# Rln3 (Relaxin-3), Mus musculus [Q8CHK2]

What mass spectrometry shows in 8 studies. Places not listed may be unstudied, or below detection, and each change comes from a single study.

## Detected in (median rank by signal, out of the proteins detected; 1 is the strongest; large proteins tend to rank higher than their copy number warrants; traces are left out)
- oocytes; rank 950 of 2000 (3 studies, 800 to 1400)
- hippocampus; rank 2800 of 4900 (3 studies, 2300 to 3000)
- brain; rank 4800 of 8300 (1 study)

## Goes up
- postnatal day 15 vs day 10 [oocytes isolated from mouse ovaries]: 1.7x (n=6)